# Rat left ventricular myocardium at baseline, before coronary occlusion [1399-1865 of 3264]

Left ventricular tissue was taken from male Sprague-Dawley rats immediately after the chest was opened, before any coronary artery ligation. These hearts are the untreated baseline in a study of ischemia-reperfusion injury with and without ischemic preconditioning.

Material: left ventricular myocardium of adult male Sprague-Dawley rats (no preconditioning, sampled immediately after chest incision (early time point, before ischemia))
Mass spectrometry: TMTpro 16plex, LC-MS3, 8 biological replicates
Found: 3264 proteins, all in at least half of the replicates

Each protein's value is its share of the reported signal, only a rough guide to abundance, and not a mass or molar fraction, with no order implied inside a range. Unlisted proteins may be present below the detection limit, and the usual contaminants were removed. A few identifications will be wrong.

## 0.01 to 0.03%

| gene | description |
| --- | --- |
| A0A8I5ZP13 | Uncharacterized protein |
| A0A8I5ZVN3 | Uncharacterized protein |
| AABR07018058.1 | Nuclear transport factor 2 |
| Abcb10 | ATP-binding cassette subfamily B member 10 |
| Abhd18 | Protein ABHD18 |
| Acaa1a | 3-ketoacyl-CoA thiolase A, peroxisomal |
| Acin1 | Apoptotic chromatin condensation inducer 1 |
| Acsl6 | Long-chain-fatty-acid--CoA ligase 6 |
| Acss2 | Acyl-CoA synthetase short-chain family member 2 |
| Acta1 | Actin, alpha skeletal muscle |
| Actbl2 | Actin, beta-like 2 |
| Ada | Adenosine deaminase |
| Add1 | Alpha-adducin |
| Add3 | Gamma-adducin |
| Adprhl2 | ADP-ribosylhydrolase like 2 |
| Afdn | Afadin |
| Afg1l | AFG1-like ATPase |
| Agrn | Agrin |
| Akt1 | RAC-alpha serine/threonine-protein kinase |
| Alas1 | 5-aminolevulinate synthase, nonspecific, mitochondrial |
| Alyref | Aly/REF export factor |
| Ankrd1 | Ankyrin repeat domain-containing protein 1 |
| Ano10 | Anoctamin |
| Ap2s1 | AP-2 complex subunit sigma |
| Apip | Methylthioribulose-1-phosphate dehydratase |
| Apob | Apolipoprotein B-100 |
| Arf3 | ADP-ribosylation factor 3 |
| Arhgef1 | Rho guanine nucleotide exchange factor 1 |
| Arih1 | Ariadne RBR E3 ubiquitin protein ligase 1 |
| Arl3 | ADP-ribosylation factor-like protein 3 |
| Arpp19 | cAMP-regulated phosphoprotein 19 |
| Asmtl | Acetylserotonin O-methyltransferase-like |
| Atp5f1e | ATP synthase F(1) complex subunit epsilon, mitochondrial |
| Atp6v0a1 | V-type proton ATPase 116 kDa subunit a 1 |
| Atp6v1c1 | V-type proton ATPase subunit C 1 |
| Bdh2 | Dehydrogenase/reductase SDR family member 6 |
| Bola3 | BolA family member 3 |
| Bpgm | Phosphoglycerate mutase |
| Bub3 | BUB3 mitotic checkpoint protein |
| Ca4 | Carbonic anhydrase 4 |
| Cacnb2 | Voltage-dependent L-type calcium channel subunit beta-2 |
| Cars2 | Cysteinyl-tRNA synthetase 2, mitochondrial |
| Cbr4 | 3-oxoacyl-[acyl-carrier-protein] reductase |
| Cbx1 | Chromobox 1 |
| Ccdc127 | Coiled-coil domain-containing protein 127 |
| Ccdc47 | PAT complex subunit CCDC47 |
| Cd59 | CD59 glycoprotein |
| Cd81 | CD81 antigen |
| CDK102 | Glycine cleavage system H protein |
| Chordc1 | Cysteine and histidine-rich domain-containing protein 1 |
| Clic5 | Chloride intracellular channel protein 5 |
| Coasy | Coenzyme A synthase |
| Cobll1 | Cordon-bleu WH2 repeat protein-like 1 |
| Comtd1 | Catechol-O-methyltransferase domain-containing 1 |
| Cops7a | COP9 signalosome subunit 7A |
| Cops8 | COP9 signalosome complex subunit 8 |
| Coq4 | Ubiquinone biosynthesis protein COQ4 homolog, mitochondrial |
| Coq7 | NADPH-dependent 3-demethoxyubiquinone 3-hydroxylase, mitochondrial |
| Coro1a | Coronin-1A |
| Cox6a2 | Cytochrome c oxidase subunit |
| Crip1 | Cysteine-rich protein 1 |
| Crip2 | Cysteine-rich protein 2 |
| Crybg3 | Crystallin beta-gamma domain-containing 3 |
| Crym | Ketimine reductase mu-crystallin |
| Csnk1a1 | Casein kinase I isoform alpha |
| Cspg4 | Chondroitin sulfate proteoglycan 4 |
| Cst3 | Cystatin-C |
| Ctps1 | CTP synthase |
| Ctsb | Cathepsin B |
| Cxadr | Coxsackievirus and adenovirus receptor homolog |
| Cyb5a | Cytochrome b5 |
| Dbnl | Drebrin-like protein |
| Dcps | CMP-N-acetylneuraminate-beta-galactosamide-alpha-2,3-sialyltransferase 4 |
| Ddt | D-dopachrome decarboxylase |
| Ddx17 | RNA helicase |
| Ddx19a | RNA helicase |
| Dhodh | Dihydroorotate dehydrogenase (quinone), mitochondrial |
| Dnaja1 | DnaJ homolog subfamily A member 1 |
| Dnajb4 | DnaJ (Hsp40) homolog, subfamily B, member 4 |
| Dnajc13 | DnaJ heat shock protein family (Hsp40) member C13 |
| Dnm2 | Dynamin GTPase |
| Dpp7 | Dipeptidyl peptidase 2 |
| Drg2 | Developmentally-regulated GTP-binding protein 2 |
| Dync1i2 | Cytoplasmic dynein 1 intermediate chain 2 |
| Dync1li2 | Dynein light intermediate chain |
| Echdc2 | Enoyl CoA hydratase domain-containing 2 |
| Echdc3 | Enoyl-CoA hydratase domain-containing protein 3, mitochondrial |
| Ecsit | Evolutionarily conserved signaling intermediate in Toll pathway, mitochondrial |
| Edc4 | Enhancer of mRNA-decapping protein 4 |
| Eif3d | Eukaryotic translation initiation factor 3 subunit D |
| Eif3f | Eukaryotic translation initiation factor 3 subunit F |
| Eif3l | Eukaryotic translation initiation factor 3, subunit L |
| Eif4e | Eukaryotic translation initiation factor 4E |
| Elp1 | Elongator complex protein 1 |
| Eml2 | Echinoderm microtubule-associated protein-like 2 |
| ENSRNOG00000069456 | Nicotinamide riboside kinase 1 |
| Ephx1 | Epoxide hydrolase 1 |
| Erc1 | ELKS/Rab6-interacting/CAST family member 1 |
| Erp29 | Endoplasmic reticulum resident protein 29 |
| F12 | Coagulation factor XII |
| Fabp5 | Fatty acid-binding protein 5 |
| Fam185a | Family with sequence similarity 185, member A |
| Fam98b | Family with sequence similarity 98, member B |
| Fars2 | Phenylalanine--tRNA ligase, mitochondrial |
| Fgf1 | Fibroblast growth factor 1 |
| Fhod3 | Formin homology 2 domain-containing 3 |
| Fis1 | Mitochondrial fission 1 protein |
| Fkbp1a | Peptidyl-prolyl cis-trans isomerase FKBP1A |
| Gart | Trifunctional purine biosynthetic protein adenosine-3 |
| Gbe1 | 1,4-alpha-glucan branching enzyme |
| Get3 | Asna1 protein |
| Gfm2 | Ribosome-releasing factor 2, mitochondrial |
| Gk | Glycerol kinase |
| Gnao1 | Guanine nucleotide-binding protein G(o) subunit alpha |
| Gng12 | G protein subunit gamma 12 |
| Gsk3a | Glycogen synthase kinase-3 alpha |
| Gsr | Glutathione reductase |
| GST | Glutathione S-transferase |
| Gstz1 | Maleylacetoacetate isomerase |
| H2afx | Histone H2A |
| Habp4 | Intracellular hyaluronan-binding protein 4 |
| Hdgf | Hepatoma-derived growth factor |
| Hebp1 | Hebp1 protein |
| Hgs | Hepatocyte growth factor-regulated tyrosine kinase substrate |
| Hist1h2bo | Histone H2B |
| Hnrnpa1 | Heterogeneous nuclear ribonucleoprotein A1 |
| Hnrnpr | Heterogeneous nuclear ribonucleoprotein R |
| Hrg | Histidine-rich glycoprotein |
| Icam2 | Intercellular adhesion molecule 2 |
| Igf2r | Insulin-like growth factor 2 receptor |
| Impa1 | Inositol-1-monophosphatase |
| Isca2 | Iron-sulfur cluster assembly 2 |
| Itgb1 | Integrin beta-1 |
| Klc2 | Kinesin light chain |
| L3hypdh | Trans-L-3-hydroxyproline dehydratase |
| Lamp2 | Lysosome-associated membrane glycoprotein 2 |
| Lars2 | Leucyl-tRNA synthetase 2, mitochondrial |
| Lclat1 | Lysocardiolipin acyltransferase 1 |
| Ldhd | Lactate dehydrogenase D |
| Lias | Lipoyl synthase, mitochondrial |
| Lin7c | Protein lin-7 homolog C |
| Lman1 | Lectin, mannose-binding, 1, isoform CRA_a |
| Lnpk | Lunapark, ER junction formation factor |
| LOC103694176 | 60 kDa heat shock protein, mitochondrial pseudogene |
| LOC367586 | LOC367586 protein |
| LOC687508 | Cytochrome c oxidase subunit 7A1 |
| Lpl | Lipoprotein lipase |
| Lrba | LPS-responsive beige-like anchor protein |
| Lrp1 | Prolow-density lipoprotein receptor-related protein 1 |
| Lrpap1 | Alpha-2-macroglobulin receptor-associated protein |
| Lsm12 | LSM12 homolog |
| Ltbp4 | Latent-transforming growth factor beta-binding protein 4 |
| Lxn | Latexin |
| Lzic | Protein LZIC |
| M6pr | Cation-dependent mannose-6-phosphate receptor |
| Man2c1 | Alpha-mannosidase |
| Map2k3 | Mitogen-activated protein kinase kinase 3 |
| Map3k20 | Mitogen-activated protein kinase kinase kinase 20 |
| Map7d1 | MAP7 domain-containing protein 1 |
| Mapre1 | APC-binding protein EB1 |
| Mcts1 | Malignant T-cell-amplified sequence 1 |
| Mdp1 | Magnesium-dependent phosphatase 1 |
| Mecp2 | Methyl-CpG-binding protein 2 |
| Mia3 | MIA SH3 domain ER export factor 3 |
| Micos13 | Mitochondrial contact site and cristae organizing system subunit 13 |
| Mob1b | MOB kinase activator 1B |
| Mon2 | Protein MON2 homolog |
| Mospd1 | Motile sperm domain-containing protein 1 |
| Mrpl28 | 39S ribosomal protein L28, mitochondrial |
| Mrpl30 | 39S ribosomal protein L30, mitochondrial |
| Mrpl43 | Mitochondrial ribosomal protein L43 |
| Mrpl44 | Mitochondrial ribosomal protein L44 |
| Mrps11 | Mitochondrial ribosomal protein S11 |
| Mrps2 | Mitochondrial ribosomal protein S2 |
| Mrps23 | Mitochondrial ribosomal protein S23 |
| Mrps26 | Small ribosomal subunit protein mS26 |
| Mrps30 | Mitochondrial ribosomal protein S30 |
| Mrps34 | Mitochondrial ribosomal protein S34 |
| Mt-nd5 | NADH-ubiquinone oxidoreductase chain 5 |
| Mthfd1l | Formate--tetrahydrofolate ligase |
| Mydgf | Myeloid-derived growth factor |
| Myo18a | Unconventional myosin-XVIIIa |
| Myom3 | Myomesin 3 |
| Nadk2 | NAD kinase 2, mitochondrial |
| Nap1l1 | Nucleosome assembly protein 1-like 1 |
| Nceh1 | Neutral cholesterol ester hydrolase 1 |
| Ndufa11 | NADH dehydrogenase [ubiquinone] 1 alpha subcomplex subunit 11 |
| Ndufaf2 | NADH:ubiquinone oxidoreductase complex assembly factor 2 |
| Ndufaf4 | NADH dehydrogenase [ubiquinone] 1 alpha subcomplex assembly factor 4 |
| Ndufb6 | NADH dehydrogenase [ubiquinone] 1 beta subcomplex subunit 6 |
| Nenf | Neudesin |
| Nlrx1 | NLR family member X1 |
| Npepl1 | Aminopeptidase-like 1 |
| Nrp1 | Neuropilin-1 |
| Nudt9 | ADP-ribose pyrophosphatase, mitochondrial |
| Nup93 | Nuclear pore complex protein Nup93 |
| Oat | Ornithine aminotransferase, mitochondrial |
| Ogn | Mimecan |
| Oxr1 | Oxidation resistance protein 1 |
| P4ha1 | Prolyl 4-hydroxylase subunit alpha-1 |
| Pabpc1 | Polyadenylate-binding protein 1 |
| Pacsin3 | Protein kinase C and casein kinase substrate in neurons 3 |
| Parp14 | Poly (ADP-ribose) polymerase family, member 14 |
| Pck2 | Phosphoenolpyruvate carboxykinase (GTP) |
| Pcna | Proliferating cell nuclear antigen |
| Pcyox1 | Prenylcysteine oxidase |
| Pecr | Peroxisomal trans-2-enoyl-CoA reductase |
| Pelo | Protein pelota homolog |
| Pfkl | ATP-dependent 6-phosphofructokinase, liver type |
| Pgrmc2 | Membrane-associated progesterone receptor component 2 |
| Phospho1 | Phosphatase, orphan 1 (Predicted) |
| Plcd1 | Phosphoinositide phospholipase C |
| Plxnb2 | Plexin B2 |
| Ppa2 | Inorganic diphosphatase |
| Ppfibp1 | PPFIA-binding protein 1 |
| Ppp1r12c | Protein phosphatase 1 regulatory subunit |
| Ppp1r3a | Protein phosphatase 1, regulatory subunit 3A |
| Ppp2r5d | Protein phosphatase 2, regulatory subunit B', delta |
| Ppp3r1 | Calcineurin subunit B type 1 |
| Ppp6c | Serine/threonine-protein phosphatase 6 catalytic subunit |
| Pptc7 | Protein phosphatase |
| Prkcd | Protein kinase C delta type |
| Prmt1 | Protein arginine N-methyltransferase 1 |
| Psip1 | PC4 and SFRS1 interacting protein 1 |
| Psmb2 | Proteasome subunit beta type-2 |
| Psmd8 | 26S proteasome non-ATPase regulatory subunit 8 |
| Psmd9 | 26S proteasome non-ATPase regulatory subunit 9 |
| Ptges3 | Prostaglandin E synthase 3 |
| Puf60 | Poly(U)-binding-splicing factor PUF60 |
| Pxdn | Peroxidase |
| Pygl | Glycogen phosphorylase, liver form |
| Q63080 | Ca2+/Mg2+ ATPase |
| Rab12 | Ras-related protein Rab-12 |
| Rabep2 | Rab GTPase-binding effector protein 2 |
| Rala | Ras-related protein Ral-A |
| Ranbp2 | RAN-binding protein 2 |
| Rbm25 | RNA-binding motif protein 25 |
| Rcn1 | Reticulocalbin 1 |
| Rcsd1 | RCSD domain-containing 1 |
| Rdh13 | Retinol dehydrogenase 13 |
| Rdh14 | Retinol dehydrogenase 14 |
| Rhoa | Transforming protein RhoA |
| Rock1 | Rho-associated protein kinase |
| Rpl28 | 60S ribosomal protein L28 |
| Rpl8 | Large ribosomal subunit protein uL2 |
| Rps20 | Small ribosomal subunit protein uS10 |
| Rtn3 | Reticulon |
| Ruvbl2 | RuvB-like helicase |
| Sae1 | SUMO-activating enzyme subunit 1 |
| Sarnp | SAP domain-containing ribonucleoprotein |
| Sars1 | Serine--tRNA ligase, cytoplasmic |
| Scrn3 | Secernin 3 |
| Sec22b | Vesicle-trafficking protein SEC22b |
| Sec23ip | RCG40648, isoform CRA_b |
| Sept4 | Septin |
| Sept7 | Septin |
| Sf3b1 | Splicing factor 3b, subunit 1 |
| Sgcg | Gamma-sarcoglycan |
| Sh3bgr | Sh3bgr protein |
| Shmt1 | Serine hydroxymethyltransferase |
| Sirt5 | NAD-dependent protein deacylase sirtuin-5, mitochondrial |
| Slc25a19 | Mitochondrial thiamine pyrophosphate carrier |
| Slc25a42 | Mitochondrial coenzyme A transporter SLC25A42 |
| Slc30a9 | Proton-coupled zinc antiporter SLC30A9, mitochondrial |
| Smyd2 | N-lysine methyltransferase SMYD2 |
| Snf8 | Vacuolar-sorting protein SNF8 |
| Snrpa | U1 small nuclear ribonucleoprotein A |
| Snrpd2 | Small nuclear ribonucleoprotein Sm D2 |
| Snx3 | Sorting nexin-3 |
| Snx9 | Sorting nexin |
| Sorbs3 | Sorbin and SH3 domain-containing 3 |
| Srp72 | Signal recognition particle 72 |
| Srpra | SRP receptor subunit alpha |
| Sspn | Sarcospan |
| Stk3 | Non-specific serine/threonine protein kinase |
| Stk39 | Non-specific serine/threonine protein kinase |
| Stom | Stomatin |
| Strn3 | Striatin-3 |
| Sugt1 | Protein SGT1 homolog |
| Tars | Threonine--tRNA ligase |
| Tcap | Telethonin |
| Tecr | Very-long-chain enoyl-CoA reductase |
| Tecrl | Steroid 5 alpha-reductase 2-like 2 (Predicted), isoform CRA_b |
| Tefm | Transcription elongation factor, mitochondrial |
| Tfg | RCG52996, isoform CRA_a |
| Thrap3 | Thyroid hormone receptor-associated protein 3 |
| Tigar | RCG30218, isoform CRA_a |
| Timm9 | Mitochondrial import inner membrane translocase subunit Tim9 |
| Tiprl | TIP41-like protein |
| Tmem126a | Transmembrane protein 126A |
| Tmem143 | Transmembrane protein 143 |
| Tmx1 | Thioredoxin domain containing 1 |
| Tmx4 | Thioredoxin-related transmembrane protein 4 |
| Top2b | DNA topoisomerase II beta |
| Trak1 | Trafficking kinesin protein 1 |
| Trim28 | Transcription intermediary factor 1-beta |
| Tspan8 | Tetraspanin |
| Ttc37 | Tetratricopeptide repeat domain 37 |
| Tubb2b | Tubulin beta-2B chain |
| Tubb4b | Tubulin beta chain |
| Txndc5 | Thioredoxin domain-containing 5 |
| Txnrd1 | Thioredoxin-disulfide reductase |
| U2af2 | U2 small nuclear RNA auxiliary factor 2 |
| Uap1 | UDP-N-acetylglucosamine pyrophosphorylase 1 |
| Uba2 | SUMO-activating enzyme subunit 2 |
| Ubr4 | E3 ubiquitin-protein ligase UBR4 |
| Ubxn1 | UBX domain-containing protein 1 |
| Ubxn4 | UBX domain-containing protein 4 |
| Uqcc2 | Ubiquinol-cytochrome-c reductase complex assembly factor 2 |
| Usp7 | Ubiquitin carboxyl-terminal hydrolase 7 |
| Vps26a | Vacuolar protein sorting-associated protein 26A |
| Vtn | Vitronectin |
| Wars2 | Tryptophanyl tRNA synthetase 2 (mitochondrial) |
| Wfs1 | Wolframin |
| Yars2 | Tyrosine--tRNA ligase, mitochondrial |
| Ywhab | 14-3-3 protein beta/alpha |
| Ywhaq | 14-3-3 protein theta |
| Zadh2 | Zinc binding alcohol dehydrogenase, domain containing 2 (Predicted) |

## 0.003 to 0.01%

| gene | protein name |
| --- | --- |
| A0A8I6A3F1 | Uncharacterized protein |
| Aarsd1 | Alanyl-tRNA editing protein Aarsd1 |
| Abcc9 | ATP-binding cassette sub-family C member 9 |
| Adhfe1 | Hydroxyacid-oxoacid transhydrogenase, mitochondrial |
| Adipoq | Adiponectin, C1Q and collagen domain-containing |
| Adrm1 | Proteasomal ubiquitin receptor ADRM1 |
| Agpat5 | Agpat5 protein |
| Amacr | Alpha-methylacyl-CoA racemase |
| Apoc1 | Apolipoprotein C-I |
| Apoc2 | Apolipoprotein C-II |
| Aprt | Adenine phosphoribosyltransferase |
| Arl8b | ADP-ribosylation factor-like protein 8B |
| Asah1 | Ceramidase |
| Asl | Argininosuccinate lyase |
| Atl2 | Atlastin GTPase 2 |
| Atl3 | Atlastin-3 |
| Banf1 | Barrier-to-autointegration factor |
| Bnip1 | Vesicle transport protein SEC20 |
| Bnip3 | BCL2-interacting protein 3 |
| C4a | Complement C4A |
| Ccdc58 | Protein MIX23 |
| Cdc42bpb | Serine/threonine-protein kinase MRCK beta |
| Clasp1 | Cytoplasmic linker-associated protein 1 |
| Cnp | 2',3'-cyclic-nucleotide 3'-phosphodiesterase |
| Csde1 | Cold shock domain-containing protein E1 |
| Ctbp1 | C-terminal-binding protein 1 |
| Ddx58 | DEXD/H-box helicase 58 |
| Dhrs7 | Dehydrogenase/reductase 7 |
| Diablo | Direct IAP-binding protein with low pI |
| Dpp9 | Dipeptidyl peptidase 9 |
| Dsc2 | Desmocollin 2 |
| Efr3a | EFR3 homolog A |
| Eif4a1 | Eukaryotic translation initiation factor 4A1 |
| Eif4b | Eukaryotic translation initiation factor 4B |
| Emc8 | ER membrane protein complex subunit 8 |
| Emilin1 | Elastin microfibril interfacer 1 |
| Eng | Endoglin |
| Eno1-ps1 | Phosphopyruvate hydratase |
| Entpd5 | Ectonucleoside triphosphate diphosphohydrolase 5 |
| Erbin | Erbb2-interacting protein |
| Esyt2 | Extended synaptotagmin 2 |
| Ethe1 | ETHE1, persulfide dioxygenase |
| Etl4 | Enhancer trap locus 4 |
| Fam114a2 | Family with sequence similarity 114, member A2 |
| Fam162a | Protein FAM162A |
| Fam49a | CYFIP-related Rac1 interactor A |
| Galk1 | Galactokinase 1 |
| Galnt2 | Polypeptide N-acetylgalactosaminyltransferase 2 |
| Gpr107 | Protein GPR107 |
| Grtp1 | Growth hormone-regulated TBC protein 1 |
| Gsta6 | Glutathione S-transferase A6 |
| H1-1 | Histone H1.1 |
| Hddc3 | HD domain containing 3 (Predicted), isoform CRA_b |
| Hectd1 | HECT-type E3 ubiquitin transferase |
| Homer1 | Homer protein homolog 1 |
| Hsd17b12 | Very-long-chain 3-oxoacyl-CoA reductase |
| Ifi47 | Interferon gamma-inducible protein 47 |
| Igbp1 | Immunoglobulin-binding protein 1 |
| Igfals | Insulin-like growth factor-binding protein complex acid labile subunit |
| Il1rap | Interleukin-1 receptor accessory protein |
| Ilf2 | Interleukin enhancer-binding factor 2 |
| Impdh2 | Inosine-5'-monophosphate dehydrogenase |
| Ipo9 | Importin 9 |
| Ist1 | IST1 homolog |
| Kctd12 | Potassium channel tetramerization domain-containing 12 |
| Klc1 | Kinesin light chain 1 |
| Kpna4 | Karyopherin subunit alpha 4 |
| Lactb | Lactamase, beta |
| Lmnb2 | Lamin B2 |
| LOC100362298 | 40S ribosomal protein S18 |
| LOC108348175 | Quaking, KH domain-containing RNA-binding |
| LOC679539 | Similar to ubiquitin-conjugating enzyme E2 variant 1 |
| LOC684270 | Similar to isochorismatase domain-containing 2 |
| Maip1 | m-AAA protease-interacting protein 1, mitochondrial |
| Map1b | Microtubule-associated protein 1B |
| Mbnl2 | Muscleblind-like protein 2 |
| Mettl7a | Methyltransferase like 7A, isoform CRA_b |
| Mlec | Malectin |
| Mogs | Mannosyl-oligosaccharide glucosidase |
| Mpv17 | Protein Mpv17 |
| Mrpl27 | Mitochondrial ribosomal protein L27 |
| Mrpl42 | 28S ribosomal protein L42, mitochondrial |
| Mrpl57 | Mitochondrial ribosomal protein 63 |
| Mrps17 | Mitochondrial ribosomal protein S17 |
| Mrps6 | Mitochondrial ribosomal protein S6 |
| Myl7 | Myosin light chain 7 |
| Ndufaf7 | Protein arginine methyltransferase NDUFAF7, mitochondrial |
| Nfia | Nuclear factor 1 A-type |
| Nol3 | Nucleolar protein 3 |
| Nos3 | Nitric oxide synthase, endothelial |
| Nt5c2 | Cytosolic purine 5'-nucleotidase |
| Osbp | Oxysterol-binding protein |
| Osbpl1a | Oxysterol-binding protein-related protein 1 |
| Oscp1 | Protein OSCP1 |
| Palld | Palladin |
| Pcnp | PEST proteolytic signal-containing nuclear protein |
| Pdf | Peptide deformylase |
| Pet100 | PET100 cytochrome c oxidase chaperone |
| Pfdn5 | Prefoldin subunit 5 |
| Pi4k2a | Phosphatidylinositol 4-kinase type 2-alpha |
| Pi4ka | 1-phosphatidylinositol 4-kinase |
| Pitpnb | Phosphatidylinositol transfer protein beta isoform |
| Plpbp | Pyridoxal phosphate homeostasis protein |
| Ppil1 | Peptidyl-prolyl cis-trans isomerase |
| Ppm1g | Protein phosphatase 1G |
| Ppp2r3a | Protein phosphatase 2 (Formerly 2A), regulatory subunit B'', alpha |
| Prkaca | cAMP-dependent protein kinase |
| Prkacb | cAMP-dependent protein kinase |
| Prkg1 | Protein kinase cGMP-dependent 1 |
| Prmt5 | Protein arginine methyltransferase 5 |
| Psme2 | Proteasome (Prosome, macropain) 28 subunit, beta, isoform CRA_a |
| Q63581 | Cystatin kininogen-type domain-containing protein |
| Q9ERF0 | Complement component 7 |
| Rap1gds1 | Rap1 GTPase-GDP dissociation stimulator 1 |
| Rpl13 | Large ribosomal subunit protein eL13 |
| Rpl27a | Large ribosomal subunit protein uL15 |
| Rtca | RNA 3'-terminal-phosphate cyclase (ATP) |
| Rtn2 | Reticulon-2 |
| Scamp1 | Secretory carrier-associated membrane protein |
| Sdcbp | Syntenin-1 |
| Sec24d | SEC24 homolog D, COPII coat complex component |
| Sec63 | SEC63 homolog, protein translocation regulator |
| Serpind1 | Heparin cofactor 2 |
| Sf3a3 | Splicing factor 3a, subunit 3 |
| Sf3b2 | Splicing factor 3b, subunit 2 |
| Slc25a10 | Solute carrier family 25 member 10 |
| Smc1a | Structural maintenance of chromosomes protein |
| Sncg | Gamma-synuclein |
| Snx5 | Sorting nexin-5 |
| Snx6 | Sorting nexin 6 |
| Ssr4 | Translocon-associated protein subunit delta |
| Stk38l | Serine/threonine kinase 38-like |
| Strn | Striatin |
| Sumo4 | Small ubiquitin-related modifier |
| Thbs1 | Thrombospondin 1 |
| Tmem11 | Transmembrane protein 11, mitochondrial |
| Tp53i3 | Tumor protein p53-inducible protein 3 |
| Tpm3 | Tropomyosin alpha-3 chain |
| Trappc8 | Trafficking protein particle complex subunit 8 |
| Trim54 | Tripartite motif-containing protein 54 |
| Tsg101 | Tumor susceptibility gene 101 protein |
| Uchl3 | Ubiquitin carboxyl-terminal hydrolase isozyme L3 |
| Ufl1 | E3 UFM1-protein ligase 1 |
| Upp1 | Uridine phosphorylase 1 |
| Vipas39 | Spermatogenesis-defective protein 39 homolog |
| Wbp2 | WW domain-binding protein 2 |
| Wnk1 | Non-specific serine/threonine protein kinase |
| Zbed5 | Zinc finger BED-type containing 5 |
| Zmpste24 | CAAX prenyl protease |